**LIN-42 binding partners in Caenorhabditis elegans larvae: 3xFLAG-LIN-42 pull-down versus an unrelated FLAG-tagged control**

LIN-42 is the C. elegans counterpart of the circadian clock protein PERIOD and helps time the rhythmic molts of larval development. Worms carrying FLAG-tagged LIN-42 were grown at 15, 20 and 25 °C, pooled 24 hours after plating, and lysed. Their extracts were precipitated with anti-FLAG beads. The comparison pull-down came from a strain expressing the unrelated splicing factor SART-3 fused to GFP, His and FLAG tags, so proteins captured non-specifically by the beads are present on both sides.

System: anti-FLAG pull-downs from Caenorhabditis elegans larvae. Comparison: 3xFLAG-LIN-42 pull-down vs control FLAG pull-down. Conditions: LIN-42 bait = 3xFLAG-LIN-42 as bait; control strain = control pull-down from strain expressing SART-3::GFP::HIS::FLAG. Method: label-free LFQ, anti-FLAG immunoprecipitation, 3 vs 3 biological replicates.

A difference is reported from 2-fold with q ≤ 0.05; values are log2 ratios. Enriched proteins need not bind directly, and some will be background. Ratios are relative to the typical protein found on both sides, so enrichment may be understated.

Of 411 proteins compared, 3 were enriched.

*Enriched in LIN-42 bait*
gene name	protein name	log2 ratio	same direction in
ubq-2/ubq-1	Ubiquitin-ribosomal protein eL40 fusion protein	+1.0	3/3

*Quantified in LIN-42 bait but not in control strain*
gene	name	replicates detected
lin-42	Period protein homolog lin-42	3/3
kin-20	Casein kinase I isoform delta	3/3

KIN-20, the worm orthologue of casein kinase 1 delta/epsilon, was detected only in the LIN-42 pull-downs, in line with a stable PERIOD–CK1-type complex. Ubiquitin is moderately higher with the bait, which might reflect ubiquitinated LIN-42 or partners but is not shown directly.